RRP7 (Ribosomal RNA-processing protein 7) in Saccharomyces cerevisiae

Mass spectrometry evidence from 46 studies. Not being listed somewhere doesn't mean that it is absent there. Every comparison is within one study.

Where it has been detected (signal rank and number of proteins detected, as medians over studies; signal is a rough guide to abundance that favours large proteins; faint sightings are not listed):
cultured cells  no. 1700 of 3600 (39 studies, middle half 1400 to 2200)

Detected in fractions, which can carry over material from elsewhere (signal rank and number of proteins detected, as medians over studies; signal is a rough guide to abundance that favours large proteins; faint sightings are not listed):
cultured cells, chromatin  no. 420 of 4300 (2 studies, 240 to 600)
cultured cells, 78,000 g pellet  no. 630 of 2800 (1 study)
cultured cells, crude membranes  no. 740 of 3500 (1 study)
cultured cells, 24,000 g pellet  no. 760 of 3400 (1 study)
cultured cells, nucleus  no. 840 of 3300 (1 study)
cultured cells, 12,000 g pellet  no. 1100 of 3600 (1 study)

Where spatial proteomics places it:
nucleus  yeast cells

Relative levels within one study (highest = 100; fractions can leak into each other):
fractions of cultured cells: crude membranes 100, ER membranes, Rtn1 immunoisolation 70, whole 54, carbonate-washed membranes 37
fractions of cultured cells: 24,000 g pellet 100, 78,000 g pellet 95, 12,000 g pellet 65, 6,000 g pellet 58, down to cytosol 24

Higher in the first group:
2 h recovery vs YPE growth, wild type, in Saccharomyces cerevisiae cells: 1.5× (n=3)

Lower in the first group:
nitrogen limitation (C/N 30) vs carbon limitation, in Saccharomyces cerevisiae chemostat cultures at dilution rate 0.2 per hour: 1.5× (n=2)
nitrogen limitation (C/N 50) vs carbon limitation, in Saccharomyces cerevisiae chemostat cultures at dilution rate 0.2 per hour: 1.6× (n=2)
Zeocin vs untreated, in wild-type cells, in chromatin fraction of alpha-factor G1-arrested Saccharomyces cerevisiae cells: 2.2× (n=3)
desiccated and rehydrated soluble fraction vs total lysate, in clarified lysate of Saccharomyces cerevisiae BY4742 cells from log-phase culture: 1.9× (n=3)
2 ug/ml tunicamycin (3 h) vs untreated, in whole-cell homogenate of Saccharomyces cerevisiae (strain SSY122) cells grown in SCD medium: 1.6× (n=3)
ethanol vs glucose as carbon source, wild type, in Saccharomyces cerevisiae cells: 1.7× (n=4)

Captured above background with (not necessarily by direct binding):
eGFP-Atg8 pull-down (wild-type Ede1) vs untagged control, in anti-GFP pull-downs from rapamycin-treated Saccharomyces cerevisiae cells: 6.7× (n=4)
eGFP-Atg8 pull-down (Ede1 AIM mutant) vs untagged control, in anti-GFP pull-downs from rapamycin-treated Saccharomyces cerevisiae cells: 11× (n=4)
Prp43-TAP pull-down vs untagged control pull-down, in TAP pull-downs from Saccharomyces cerevisiae BY4741 cells grown in YPD: quantified only in Prp43-TAP (n=4)
GFP-Mrp17 pull-down vs GFP alone, in anti-GFP pull-downs from Saccharomyces cerevisiae cells expressing GFP, induced with galactose for 5 h: 4.6× (n=4)
Pwp2-GFP pull-down vs GFP alone, both with empty vector, in GFP-Trap pull-downs from baker's yeast cells: quantified only in Pwp2 ev (n=4)
Pwp2-GFP pull-down vs GFP alone, both with b2-DHFR clogger induced, in GFP-Trap pull-downs from baker's yeast cells: quantified only in Pwp2 clogger (n=4)
Utp18-GFP pull-down vs GFP alone, both with empty vector, in GFP-Trap pull-downs from baker's yeast cells: quantified only in Utp18 ev (n=4)
Utp18-GFP pull-down vs GFP alone, both with b2-DHFR clogger induced, in GFP-Trap pull-downs from baker's yeast cells: quantified only in Utp18 clogger (n=4)